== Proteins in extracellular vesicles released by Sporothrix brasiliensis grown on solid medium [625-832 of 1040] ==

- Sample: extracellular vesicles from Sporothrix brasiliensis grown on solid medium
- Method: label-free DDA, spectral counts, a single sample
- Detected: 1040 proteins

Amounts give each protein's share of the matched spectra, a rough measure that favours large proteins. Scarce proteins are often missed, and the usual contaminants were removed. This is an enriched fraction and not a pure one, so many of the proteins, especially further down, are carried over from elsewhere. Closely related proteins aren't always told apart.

SEUCBS140593_002869 (DUF3824 domain-containing protein): 480 ppm; MOT1 (TATA-binding protein-associated factor mot1): 480 ppm; SCH9 (Serine/threonine-protein kinase): 480 ppm; SIN3 (Transcriptional regulatory protein sin3): 480 ppm; prp1 (U4/U6 x U5 tri-snRNP complex subunit Prp1): 480 ppm; acl1 (ATP citrate synthase): 480 ppm; RPF1 (Ribosome production factor 1): 480 ppm; HSP78 (Chaperone ATPase hsp78): 480 ppm; PGI1 (Glucose-6-phosphate isomerase): 480 ppm.
cdc42 (GTPase Cdc42): 480 ppm; RPN2 (26S proteasome regulatory subunit RPN2): 480 ppm; TPD3 (Protein phosphatase 2A structural subunit): 480 ppm; SEUCBS140593_005427 (ATP-binding protein cassette, subfamily B (MDR/TAP), member 1): 480 ppm; MRH4 (RNA helicase): 480 ppm; TRA1 (Transcription-associated protein 1): 480 ppm; RPO31_1 (DNA-directed RNA polymerase subunit): 480 ppm; MES1 (methionine--tRNA ligase): 480 ppm; FDH1_1 (S-(hydroxymethyl)glutathione dehydrogenase): 480 ppm.
FRS1 (phenylalanine--tRNA ligase): 480 ppm; SEUCBS140593_000518 (Glycosyl transferase CAP10 domain-containing protein): 480 ppm; ARC1 (G4 quadruplex nucleic acid binding protein): 480 ppm; ATG27 (Autophagy-related protein 27): 480 ppm; SEUCBS140593_008635 (UDP-glucose 6-dehydrogenase): 480 ppm; HRR25 (non-specific serine/threonine protein kinase): 480 ppm; SEC24 (Protein transport protein SEC24): 480 ppm; SEUCBS140593_009638 (Phosphoketolase): 480 ppm; SEUCBS140593_007566 (Nitronate monooxygenase domain-containing protein): 480 ppm.
WRS1 (tryptophan--tRNA ligase): 480 ppm; ade1 (Bifunctional purine biosynthetic protein ADE1): 480 ppm; SEUCBS140593_010600 (Nitrate reductase): 480 ppm; ARO4 (Phospho-2-dehydro-3-deoxyheptonate aldolase): 480 ppm; NMD3 (60S ribosomal export protein NMD3): 480 ppm; SEUCBS140593_000465 (M protein repeat protein): 480 ppm; SEUCBS140593_000657 (Tr-type G domain-containing protein): 480 ppm; VTC4 (Vacuolar transporter chaperone): 480 ppm; rio2 (non-specific serine/threonine protein kinase): 480 ppm.
RPB2 (DNA-directed RNA polymerase subunit beta): 480 ppm; SEUCBS140593_001168 (Eukaryotic translation initiation factor 3 subunit K): 480 ppm; SEUCBS140593_000358 (PH domain-containing protein): 480 ppm; MT2 (sphingolipid C(9)-methyltransferase): 480 ppm; FAA4_2 (Long-chain fatty acid-CoA ligase): 480 ppm; MIC10 (MICOS complex subunit MIC10): 480 ppm; PRE6 (Proteasome subunit alpha type): 480 ppm; SEUCBS140593_002518 (Ketoreductase domain-containing protein): 380 ppm; NEP1 (18S rRNA pseudouridine methyltransferase): 380 ppm.
PRE8 (Proteasome subunit alpha type): 380 ppm; PMT2_1 (Dolichyl-phosphate-mannose--protein mannosyltransferase): 380 ppm; FBP1 (fructose-bisphosphatase): 380 ppm; SEUCBS140593_003807 (Lysine decarboxylase-like protein): 380 ppm; SEUCBS140593_003619 (MSC1 protein): 380 ppm; RPL37_1 (Ribosomal protein L37): 380 ppm; DIC1 (Mitochondrial dicarboxylate transporter): 380 ppm; srp72 (Signal recognition particle subunit SRP72): 380 ppm; PHM7 (Phosphate metabolism protein 7): 380 ppm.
SEUCBS140593_001402 (Glycosyltransferase 2): 380 ppm; SEUCBS140593_000929 (3-oxoacyl-[acyl-carrier-protein] reductase): 380 ppm; SEUCBS140593_000676 (NADH:ubiquinone oxidoreductase-like 20kDa subunit domain-containing protein): 380 ppm; SEUCBS140593_000678 (RRM domain-containing protein): 380 ppm; HAT2 (Histone acetyltransferase type B subunit 2): 380 ppm; KEX2 (Pheromone processing endoprotease): 380 ppm; SEPCBS119000_004039 (Probable endonuclease LCL3): 380 ppm; SEPCBS119000_006258 (chitin synthase): 380 ppm; SAM2 (S-adenosylmethionine synthase): 380 ppm.
SEUCBS140593_004667 (NADP-dependent oxidoreductase domain-containing protein): 380 ppm; SEUCBS140593_005694 (PhoD-like phosphatase domain-containing protein): 380 ppm; MAM3 (Cell agglutination protein Mam3): 380 ppm; HEK2 (RNA binding protein, heterogenous nuclear RNP-K like protein): 380 ppm; TRR1 (Thioredoxin reductase): 380 ppm; SMD3 (Small nuclear ribonucleoprotein Sm D3): 380 ppm; TOM20 (Mitochondrial import receptor subunit tom20): 380 ppm; SEPCBS57363_006200 (Cytochrome b5 heme-binding domain-containing protein): 380 ppm; YOP1 (Protein YOP1): 380 ppm.
ATP17 (ATP synthase f chain, mitochondrial): 380 ppm; SEPCBS57363_005999 (RPA43 OB domain-containing protein): 380 ppm; SEPCBS57363_003124 (Ketoreductase domain-containing protein): 380 ppm; ATP5 (ATP synthase subunit 5, mitochondrial): 380 ppm; EFB1 (Translation elongation factor 1 beta): 380 ppm; STT3 (dolichyl-diphosphooligosaccharide--protein glycotransferase): 380 ppm; SEUCBS140593_005890 (3-phytase): 380 ppm; A0ABP0BT32 (Uroporphyrinogen decarboxylase): 380 ppm; RPL38 (60S ribosomal protein L38): 380 ppm.
SEUCBS140593_002096 (DUF1479 domain protein): 380 ppm; HTA1 (Histone H2A): 380 ppm; SEPCBS57363_005004 (Glyceraldehyde-3-phosphate dehydrogenase): 380 ppm; RPN12 (Regulatory particle non-ATPase): 380 ppm; SNF5 (SWI/SNF chromatin-remodeling complex subunit): 380 ppm; SEPCBS119000_002314 (NADH dehydrogenase [ubiquinone] iron-sulfur protein 5): 380 ppm; SEUCBS140593_007845 (Initiation-specific alpha-1,6-mannosyltransferase): 380 ppm; CWH41 (Mannosyl-oligosaccharide glucosidase): 380 ppm; TUB4 (Tubulin gamma chain): 380 ppm.
CRP1 (Cruciform DNA binding protein): 380 ppm; RPS29 (40S ribosomal protein S29): 380 ppm; MNN10 (Alpha-1,6-mannosyltransferase): 380 ppm; SEUCBS140593_007846 (Acyltransferase 3 domain-containing protein): 380 ppm; BNA4 (Kynurenine 3-monooxygenase): 380 ppm; YIP3_2 (PRA1 family protein): 380 ppm; SEPCBS57363_002139 (Protein HMF1): 380 ppm; SEUCBS140593_008430 (Galactosyl transferase gma12 mnn10 family protein): 380 ppm; SEUCBS140593_009497 (4-hydroxyphenylpyruvate dioxygenase): 380 ppm.
SEUCBS140593_009536 (DUF6987 domain-containing protein): 380 ppm; SEUCBS140593_009698 (DUF2433 domain-containing protein): 380 ppm; TIF6 (Eukaryotic translation initiation factor 6): 380 ppm; QCR8 (Cytochrome b-c1 complex subunit 8): 380 ppm; NHX1 (Sodium/hydrogen exchanger): 380 ppm; HHT1 (Histone H3): 380 ppm; SEUCBS140593_005698 (Uncharacterized protein): 380 ppm; HTS1 (histidine--tRNA ligase): 380 ppm; SPE3 (Putrescine aminopropyltransferase): 380 ppm.
SEUCBS140593_004402 (isoleucine--tRNA ligase): 380 ppm; DPL1 (sphinganine-1-phosphate aldolase): 380 ppm; SEUCBS140593_001313 (Mannitol-1-phosphate 5-dehydrogenase): 380 ppm; SEUCBS140593_004693 (proton-translocating NAD(P)(+) transhydrogenase): 380 ppm; PSD1 (Phosphatidylserine decarboxylase proenzyme 1, mitochondrial): 380 ppm; MET22 (3'(2'),5'-bisphosphate nucleotidase): 380 ppm; CPR2 (Peptidyl-prolyl cis-trans isomerase): 380 ppm; VPS45 (Vacuolar protein sorting-associated protein 45): 380 ppm; SEUCBS140593_005453 (RRM domain-containing protein): 380 ppm.
HOM6 (Homoserine dehydrogenase): 380 ppm; PUB1 (E3 ubiquitin-protein ligase pub1): 380 ppm; SEUCBS140593_005895 (asparagine--tRNA ligase): 380 ppm; YPK2 (Serine/threonine-protein kinase): 380 ppm; RFC3 (Subunit of heteropentameric Replication factor C (RF-C)): 380 ppm; SEUCBS140593_006572 (propanoyl-CoA C-acyltransferase): 380 ppm; ADE6 (phosphoribosylformylglycinamidine synthase): 380 ppm; SEUCBS140593_006749 (proline--tRNA ligase): 380 ppm; TIM44 (Protein translocase subunit): 380 ppm.
RHO2 (Rho GTPase): 380 ppm; ENP2 (Small ribosomal subunit bioproteinsis): 380 ppm; SEUCBS140593_000658 (SCP2 domain-containing protein): 380 ppm; SWC4 (SWR1-complex protein 4): 380 ppm; GUT1_1 (glycerol kinase): 380 ppm; CLA4 (non-specific serine/threonine protein kinase): 380 ppm; APL6 (AP-3 complex subunit beta): 380 ppm; SEUCBS140593_002352 (Mitochondrial thiamine pyrophosphate carrier 1): 380 ppm; A0ABP0B9T9 (Proteasome subunit beta type-6): 380 ppm.
SEUCBS140593_003301 (Adenylate cyclase): 380 ppm; MCD1 (Sister chromatid cohesion protein 1): 380 ppm; NCL1 (tRNA (Cytosine-5-)-methyltransferase ncl1): 380 ppm; aif1 (Apoptosis-inducing factor 1): 380 ppm; trl1 (tRNA ligase): 380 ppm; CAT2 (Carnitine O-acetyltransferase mitochondrial): 380 ppm; SEUCBS140593_004210 (ATP dependent RNA helicase): 380 ppm; POL30 (DNA sliding clamp PCNA): 380 ppm; UBA1 (E1 ubiquitin-activating enzyme): 380 ppm.
SYF1 (Pre-mRNA-splicing factor syf1): 380 ppm; ANP1 (Mannan polymerase II complex anp1 subunit): 380 ppm; SEUCBS140593_001100 (EF-hand domain-containing protein): 380 ppm; gsk3 (Glycogen synthase kinase 3): 380 ppm; SER33 (phosphoglycerate dehydrogenase): 380 ppm; CMK2 (Calmodulin-dependent protein kinase cmk2): 380 ppm; GYP2 (GTPase activating protein (GAP)): 380 ppm; SEPCBS119000_001544 (SH3 domain-containing protein): 380 ppm; PKC1_1 (protein kinase C): 380 ppm.
ANB1 (Eukaryotic translation initiation factor 5A): 380 ppm; rhp26 (DNA repair protein rhp26): 380 ppm; IWS1 (Transcription factor iws1): 380 ppm; SEPCBS57363_000224 (ER membrane protein complex subunit 1): 380 ppm; ERO1_1 (Endoplasmic oxidoreductin-1): 380 ppm; OSH3 (Oxysterol-binding protein 3): 380 ppm; SEPCBS57363_002680 (Tr-type G domain-containing protein): 380 ppm; SEC23 (Protein transport protein SEC23): 380 ppm; AGC1 (Mitochondrial aspartate-glutamate transporter agc1): 380 ppm.
CWC22 (Pre-mRNA-splicing factor cwc22): 380 ppm; tmk1 (Mitogen-activated protein kinase): 380 ppm; PRB1 (Proteinase B): 380 ppm; GLN4_2 (glutamine--tRNA ligase): 380 ppm; SEUCBS140593_008906 (aspartyl aminopeptidase): 380 ppm; KIN2 (non-specific serine/threonine protein kinase): 380 ppm; DBP4 (ATP-dependent RNA helicase): 380 ppm; MAP2 (Methionine aminopeptidase 2): 380 ppm; utp15 (U3 small nucleolar RNA-associated protein 15): 380 ppm.
ncs1 (Calcium-binding protein NCS-1): 380 ppm; NMT1 (Glycylpeptide N-tetradecanoyltransferase): 380 ppm; PRE10_2 (Proteasome subunit alpha type): 380 ppm; ROM2 (RHO1 GDP-GTP exchange protein 2): 380 ppm; MDM35 (Mitochondrial distribution and morphology protein 35): 380 ppm; GCD6 (Mannose-1-phosphate guanyltransferase): 380 ppm; SEPCBS119000_005423 (cAMP-dependent protein kinase regulatory subunit): 380 ppm; GDB1 (Glycogen debranching enzyme): 380 ppm; NOP14 (Nucleolar complex protein 14): 380 ppm.
SEUCBS140593_008471 (WKF domain-containing protein): 380 ppm; SEUCBS140593_008753 (ABC transporter domain-containing protein): 380 ppm; TIF5 (Eukaryotic translation initiation factor 5): 380 ppm; SEPCBS119000_004963 (Eukaryotic translation initiation factor 2A): 380 ppm; ARG4 (Arginosuccinase): 380 ppm; SYR1 (arginine--tRNA ligase): 380 ppm; IRC22 (Increased recombination centers protein 22): 380 ppm; SAH1 (Adenosylhomocysteinase): 380 ppm; UGA2 (Succinate-semialdehyde dehydrogenase): 290 ppm.
NdufA8 (NADH-ubiquinone oxidoreductase): 290 ppm; SEPCBS119000_005966 (Acetoacetyl-CoA synthetase): 290 ppm; SEPCBS57363_003652 (Transcription initiation factor TFIID subunit 1 histone acetyltransferase domain-containing protein): 290 ppm; MDM10 (Mitochondrial distribution and morphology protein 10): 290 ppm; TIM10 (Mitochondrial import inner membrane translocase subunit TIM10): 290 ppm; TSR1 (Ribosome bioproteinsis protein tsr1): 290 ppm; LEU2 (3-isopropylmalate dehydrogenase): 290 ppm; SCS2 (Phosphatidylinositol-binding protein scs2): 290 ppm; SSN6 (Glucose repression mediator protein): 290 ppm.
DIS3 (Exosome catalytic subunit dis3): 290 ppm; POL5 (DNA-directed DNA polymerase): 290 ppm; SEPCBS119000_004290 (L-lactate dehydrogenase (Cytochrome)): 290 ppm; ATG9 (Autophagy-related protein 9): 290 ppm; VAC7 (Vacuolar inheritance and morphology protein): 290 ppm; APE2 (Aminopeptidase): 290 ppm; SEUCBS140593_009807 (Uncharacterized protein): 290 ppm; SEUCBS140593_009246 (Hsp70-like protein): 290 ppm; DAL2 (Allantoicase): 290 ppm.
SEUCBS140593_009350 (NmrA-like domain-containing protein): 290 ppm.